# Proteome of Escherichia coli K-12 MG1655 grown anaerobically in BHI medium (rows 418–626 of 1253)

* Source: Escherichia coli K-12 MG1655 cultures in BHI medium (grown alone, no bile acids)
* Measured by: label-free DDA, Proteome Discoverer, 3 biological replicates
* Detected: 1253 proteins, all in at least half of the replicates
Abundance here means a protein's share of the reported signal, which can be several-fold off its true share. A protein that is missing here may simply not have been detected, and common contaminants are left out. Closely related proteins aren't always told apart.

* crp, DNA-binding transcriptional dual regulator CRP [P0ACJ8]; 0.026%
* glgS, Surface composition regulator [P26649]; 0.026%
* pmbA, Metalloprotease PmbA [P0AFK0]; 0.026%
* glmU, Bifunctional protein GlmU [P0ACC7]; 0.026%
* glpQ, Glycerophosphodiester phosphodiesterase, periplasmic [P09394]; 0.026%
* yicC, Endoribonuclease YicC [P23839]; 0.026%
* speB, Agmatinase [P60651]; 0.025%
* yfcZ, UPF0381 protein YfcZ [P0AD33]; 0.025%
* osmY, Osmotically-inducible protein Y [P0AFH8]; 0.025%
* deoA, Thymidine phosphorylase [P07650]; 0.025%
* prmB, Ribosomal protein uL3 glutamine methyltransferase [P39199]; 0.025%
* add, Adenosine deaminase [P22333]; 0.025%
* appC, Cytochrome bd-II ubiquinol oxidase subunit 1 [P26459]; 0.025%
* ptsG, PTS system glucose-specific EIICB component [P69786]; 0.025%
* manA, Mannose-6-phosphate isomerase [P00946]; 0.025%
* osmC, Peroxiredoxin OsmC [P0C0L2]; 0.025%
* asd, Aspartate-semialdehyde dehydrogenase [P0A9Q9]; 0.025%
* ybgI, GTP cyclohydrolase 1 type 2 homolog [P0AFP6]; 0.025%
* aroK, Shikimate kinase 1 [P0A6D7]; 0.024%
* efp, Elongation factor P [P0A6N4]; 0.024%
* ybeZ, PhoH-like protein [P0A9K3]; 0.024%
* hisB, Histidine biosynthesis bifunctional protein HisB [P06987]; 0.024%
* hypE, Carbamoyl dehydratase HypE [P24193]; 0.024%
* moeA, Molybdopterin molybdenumtransferase [P12281]; 0.024%
* fur, Ferric uptake regulation protein [P0A9A9]; 0.024%
* purH, Bifunctional purine biosynthesis protein PurH [P15639]; 0.024%
* malP, Maltodextrin phosphorylase [P00490]; 0.023%
* rbfA, 30S ribosome-binding factor [P0A7G2]; 0.023%
* yjjI, Uncharacterized protein YjjI [P37342]; 0.023%
* ydjA, Putative NAD(P)H nitroreductase YdjA [P0ACY1]; 0.023%
* pepQ, Xaa-Pro dipeptidase [P21165]; 0.023%
* lipA, Lipoyl synthase [P60716]; 0.023%
* tmaR, Pole-localizer protein TmaR [P0A8M6]; 0.023%
* pdxB, Erythronate-4-phosphate dehydrogenase [P05459]; 0.023%
* uspF, Universal stress protein F [P37903]; 0.023%
* hscA, Chaperone protein HscA [P0A6Z1]; 0.023%
* acrA, Multidrug efflux pump subunit AcrA [P0AE06]; 0.022%
* citE, Citrate lyase subunit beta [P0A9I1]; 0.022%
* cpxR, Transcriptional regulatory protein CpxR [P0AE88]; 0.022%
* lpp, Major outer membrane lipoprotein Lpp [P69776]; 0.022%
* fdhF, Formate dehydrogenase H [P07658]; 0.022%
* nagD, Ribonucleotide monophosphatase NagD [P0AF24]; 0.022%
* thiI, tRNA sulfurtransferase [P77718]; 0.022%
* proA, Gamma-glutamyl phosphate reductase [P07004]; 0.022%
* yhgF, Protein YhgF [P46837]; 0.022%
* pepP, Xaa-Pro aminopeptidase [P15034]; 0.022%
* darP, Dual-action ribosomal maturation protein DarP [P0A8X0]; 0.021%
* fis, DNA-binding protein Fis [P0A6R3]; 0.021%
* rnr, Ribonuclease R [P21499]; 0.021%
* glpA, Anaerobic glycerol-3-phosphate dehydrogenase subunit A [P0A9C0]; 0.021%
* fklB, FKBP-type 22 kDa peptidyl-prolyl cis-trans isomerase [P0A9L3]; 0.021%
* glk, Glucokinase [P0A6V8]; 0.021%
* ucpA, Oxidoreductase UcpA [P37440]; 0.021%
* serA, D-3-phosphoglycerate dehydrogenase [P0A9T0]; 0.02%
* rraB, Regulator of ribonuclease activity B [P0AF90]; 0.02%
* dcp, Dipeptidyl carboxypeptidase [P24171]; 0.02%
* acnA, Aconitate hydratase A [P25516]; 0.02%
* glgC, Glucose-1-phosphate adenylyltransferase [P0A6V1]; 0.02%
* citF, Citrate lyase alpha chain [P75726]; 0.02%
* pdxY, Pyridoxal kinase PdxY [P77150]; 0.02%
* panB, 3-methyl-2-oxobutanoate hydroxymethyltransferase [P31057]; 0.02%
* fruA, PTS system fructose-specific EIIB'BC component [P20966]; 0.02%
* murA, UDP-N-acetylglucosamine 1-carboxyvinyltransferase [P0A749]; 0.02%
* cysS, Cysteine--tRNA ligase [P21888]; 0.02%
* ycfP, UPF0227 protein YcfP [P0A8E1]; 0.02%
* gmhA, Phosphoheptose isomerase [P63224]; 0.019%
* ubiE, Ubiquinone/menaquinone biosynthesis C-methyltransferase UbiE [P0A887]; 0.019%
* gpt, Xanthine-guanine phosphoribosyltransferase [P0A9M5]; 0.019%
* sucB, Dihydrolipoyllysine-residue succinyltransferase component of 2-oxoglutarate dehydrogenase complex [P0AFG6]; 0.019%
* aceB, Malate synthase A [P08997]; 0.019%
* hpt, Hypoxanthine phosphoribosyltransferase [P0A9M2]; 0.019%
* ybaB, Nucleoid-associated protein YbaB [P0A8B5]; 0.019%
* yebC, Probable transcriptional regulatory protein YebC [P0A8A0]; 0.019%
* ygiN, Probable quinol monooxygenase YgiN [P0ADU2]; 0.019%
* yaeH, UPF0325 protein YaeH [P62768]; 0.019%
* hflK, Modulator of FtsH protease HflK [P0ABC7]; 0.019%
* hisF, Imidazole glycerol phosphate synthase subunit HisF [P60664]; 0.019%
* accB, Biotin carboxyl carrier protein of acetyl-CoA carboxylase [P0ABD8]; 0.019%
* chrR, Quinone reductase [P0AGE6]; 0.019%
* ppnN, Pyrimidine/purine nucleotide 5'-monophosphate nucleosidase [P0ADR8]; 0.019%
* gpsA, Glycerol-3-phosphate dehydrogenase [NAD(P)+] [P0A6S7]; 0.018%
* bcp, Peroxiredoxin Bcp [P0AE52]; 0.018%
* yciN, Protein YciN [P0AB61]; 0.018%
* mrp, Iron-sulfur cluster carrier protein [P0AF08]; 0.018%
* oppF, Oligopeptide transport ATP-binding protein OppF [P77737]; 0.018%
* trmJ, tRNA (cytidine/uridine-2'-O-)-methyltransferase TrmJ [P0AE01]; 0.018%
* grxB, Glutaredoxin 2 [P0AC59]; 0.018%
* pdxJ, Pyridoxine 5'-phosphate synthase [P0A794]; 0.018%
* mtnN, 5'-methylthioadenosine/S-adenosylhomocysteine nucleosidase [P0AF12]; 0.018%
* yibN, Uncharacterized protein YibN [P0AG27]; 0.018%
* mak, Fructokinase [P23917]; 0.018%
* rnb, Exoribonuclease 2 [P30850]; 0.018%
* pepA, Cytosol aminopeptidase [P68767]; 0.018%
* mpl, UDP-N-acetylmuramate--L-alanyl-gamma-D-glutamyl-meso-2,6-diaminoheptandioate ligase [P37773]; 0.018%
* gshA, Glutamate--cysteine ligase [P0A6W9]; 0.018%
* hyaA, Hydrogenase-1 small chain [P69739]; 0.017%
* metJ, Met repressor [P0A8U6]; 0.017%
* pyrH, Uridylate kinase [P0A7E9]; 0.017%
* yihD, Protein YihD [P0ADP9]; 0.017%
* dcrB, Inner membrane lipoprotein DcrB [P0AEE1]; 0.017%
* glpB, Anaerobic glycerol-3-phosphate dehydrogenase subunit B [P13033]; 0.016%
* uxaB, Altronate oxidoreductase [P0A6L7]; 0.016%
* rnc, Ribonuclease 3 [P0A7Y0]; 0.016%
* ydcY, Uncharacterized protein YdcY [P64455]; 0.016%
* eco, Ecotin [P23827]; 0.016%
* lptD, LPS-assembly protein LptD [P31554]; 0.016%
* dadA, D-amino acid dehydrogenase [P0A6J5]; 0.016%
* rcsB, Transcriptional regulatory protein RcsB [P0DMC7]; 0.016%
* manZ, PTS system mannose-specific EIID component [P69805]; 0.016%
* pflA, Pyruvate formate-lyase 1-activating enzyme [P0A9N4]; 0.016%
* nusB, Transcription antitermination protein NusB [P0A780]; 0.016%
* purL, Phosphoribosylformylglycinamidine synthase [P15254]; 0.016%
* yeiP, Elongation factor P-like protein [P0A6N8]; 0.015%
* glnQ, Glutamine transport ATP-binding protein GlnQ [P10346]; 0.015%
* pspE, Thiosulfate sulfurtransferase PspE [P23857]; 0.015%
* damX, Cell division protein DamX [P11557]; 0.015%
* yqjI, Transcriptional regulator YqjI [P64588]; 0.015%
* tehB, Tellurite methyltransferase [P25397]; 0.015%
* dacC, D-alanyl-D-alanine carboxypeptidase DacC [P08506]; 0.015%
* rsuA, Ribosomal small subunit pseudouridine synthase A [P0AA43]; 0.015%
* topA, DNA topoisomerase 1 [P06612]; 0.015%
* trmB, tRNA (guanine-N(7)-)-methyltransferase [P0A8I5]; 0.015%
* yjdM, Protein YjdM [P0AFJ1]; 0.015%
* yggX, Probable Fe(2+)-trafficking protein [P0A8P3]; 0.015%
* yhbY, RNA-binding protein YhbY [P0AGK4]; 0.015%
* nagB, Glucosamine-6-phosphate deaminase [P0A759]; 0.015%
* rhlB, ATP-dependent RNA helicase RhlB [P0A8J8]; 0.015%
* yiaF, Uncharacterized protein YiaF [P0ADK0]; 0.015%
* yoaB, RutC family protein YoaB [P0AEB7]; 0.015%
* yciO, Uncharacterized protein YciO [P0AFR4]; 0.015%
* dnaN, Beta sliding clamp [P0A988]; 0.015%
* galE, UDP-glucose 4-epimerase [P09147]; 0.014%
* amn, AMP nucleosidase [P0AE12]; 0.014%
* ymdB, O-acetyl-ADP-ribose deacetylase [P0A8D6]; 0.014%
* cra, Catabolite repressor/activator [P0ACP1]; 0.014%
* rfbD, dTDP-4-dehydrorhamnose reductase [P37760]; 0.014%
* gltD, Glutamate synthase [NADPH] small chain [P09832]; 0.014%
* queE, 7-carboxy-7-deazaguanine synthase [P64554]; 0.014%
* bamB, Outer membrane protein assembly factor BamB [P77774]; 0.014%
* hsdM, Type I restriction enzyme EcoKI methylase subunit [P08957]; 0.014%
* ynfG, Probable anaerobic dimethyl sulfoxide reductase chain YnfG [P0AAJ1]; 0.014%
* mtlA, PTS system mannitol-specific EIICBA component [P00550]; 0.014%
* rpe, Ribulose-phosphate 3-epimerase [P0AG07]; 0.013%
* ynfF, Probable dimethyl sulfoxide reductase chain YnfF [P77783]; 0.013%
* usg, USG-1 protein [P08390]; 0.013%
* murE, UDP-N-acetylmuramoyl-L-alanyl-D-glutamate--2,6-diaminopimelate ligase [P22188]; 0.013%
* asnB, Asparagine synthetase B [glutamine-hydrolyzing] [P22106]; 0.013%
* yahO, Uncharacterized protein YahO [P75694]; 0.013%
* adiC, Arginine/agmatine antiporter [P60061]; 0.013%
* zapG, Z-ring associated protein G [P0ADW3]; 0.013%
* pdxH, Pyridoxine/pyridoxamine 5'-phosphate oxidase [P0AFI7]; 0.013%
* cydA, Cytochrome bd-I ubiquinol oxidase subunit 1 [P0ABJ9]; 0.013%
* proB, Glutamate 5-kinase [P0A7B5]; 0.013%
* nrdD, Anaerobic ribonucleoside-triphosphate reductase [P28903]; 0.013%
* yfiF, Uncharacterized tRNA/rRNA methyltransferase YfiF [P0AGJ5]; 0.013%
* appA, Phytase AppA [P07102]; 0.013%
* hycB, Formate hydrogenlyase subunit 2 [P0AAK1]; 0.013%
* nagA, N-acetylglucosamine-6-phosphate deacetylase [P0AF18]; 0.013%
* nuoF, NADH-quinone oxidoreductase subunit F [P31979]; 0.013%
* bioD2, ATP-dependent dethiobiotin synthetase BioD 2 [P0A6E9]; 0.013%
* seqA, Negative modulator of initiation of replication [P0AFY8]; 0.013%
* yajC, Sec translocon accessory complex subunit YajC [P0ADZ7]; 0.012%
* mprA, Transcriptional repressor MprA [P0ACR9]; 0.012%
* yiiS, UPF0381 protein YiiS [P32162]; 0.012%
* ppnP, Pyrimidine/purine nucleoside phosphorylase [P0C037]; 0.012%
* sdaA, L-serine dehydratase 1 [P16095]; 0.012%
* ydhF, Oxidoreductase YdhF [P76187]; 0.012%
* hslV, ATP-dependent protease subunit HslV [P0A7B8]; 0.012%
* ybiB, Uncharacterized protein YbiB [P30177]; 0.012%
* ubiK, Ubiquinone biosynthesis accessory factor UbiK [Q46868]; 0.012%
* yegP, UPF0339 protein YegP [P76402]; 0.012%
* hflC, Modulator of FtsH protease HflC [P0ABC3]; 0.012%
* fdx, 2Fe-2S ferredoxin [P0A9R4]; 0.012%
* srmB, ATP-dependent RNA helicase SrmB [P21507]; 0.012%
* yfcE, Phosphodiesterase YfcE [P67095]; 0.012%
* hypB, Hydrogenase maturation factor HypB [P0AAN3]; 0.012%
* apt, Adenine phosphoribosyltransferase [P69503]; 0.012%
* cmk, Cytidylate kinase [P0A6I0]; 0.012%
* yeeZ, Protein YeeZ [P0AD12]; 0.012%
* yhbS, Uncharacterized N-acetyltransferase YhbS [P63417]; 0.012%
* yidC, Membrane protein insertase YidC [P25714]; 0.012%
* fdoH, Formate dehydrogenase-O iron-sulfur subunit [P0AAJ5]; 0.011%
* mukB, Chromosome partition protein MukB [P22523]; 0.011%
* hslO, 33 kDa chaperonin [P0A6Y5]; 0.011%
* uvrA, UvrABC system protein A [P0A698]; 0.011%
* mscS, Small-conductance mechanosensitive channel [P0C0S1]; 0.011%
* gnsB, Protein GnsB [P77695]; 0.011%
* yejK, Nucleoid-associated protein YejK [P33920]; 0.011%
* bamC, Outer membrane protein assembly factor BamC [P0A903]; 0.011%
* mlaD, Intermembrane phospholipid transport system binding protein MlaD [P64604]; 0.011%
* ydhQ, Protein YdhQ [P77552]; 0.011%
* lptE, LPS-assembly lipoprotein LptE [P0ADC1]; 0.011%
* dhaL, PEP-dependent dihydroxyacetone kinase, ADP-binding subunit DhaL [P76014]; 0.011%
* yccU, Uncharacterized protein YccU [P75874]; 0.011%
* moaC, Cyclic pyranopterin monophosphate synthase [P0A738]; 0.011%
* fbp, Fructose-1,6-bisphosphatase class 1 [P0A993]; 0.01%
* mgsA, Methylglyoxal synthase [P0A731]; 0.01%
* engB, Probable GTP-binding protein EngB [P0A6P7]; 0.01%
* panD, Aspartate 1-decarboxylase [P0A790]; 0.01%
* qorA, Quinone oxidoreductase 1 [P28304]; 0.01%
* uxuB, D-mannonate oxidoreductase [P39160]; 0.01%
* msyB, Acidic protein MsyB [P25738]; 0.01%
* yfdH, Prophage bactoprenol glucosyl transferase homolog [P77293]; 0.0098%
* dld, Quinone-dependent D-lactate dehydrogenase [P06149]; 0.0097%
* glnB, Nitrogen regulatory protein P-II 1 [P0A9Z1]; 0.0097%
* dauA, C4-dicarboxylic acid transporter DauA [P0AFR2]; 0.0096%
* dapE, Succinyl-diaminopimelate desuccinylase [P0AED7]; 0.0096%
* yecD, Isochorismatase family protein YecD [P0ADI7]; 0.0096%
* galM, Aldose 1-epimerase [P0A9C3]; 0.0096%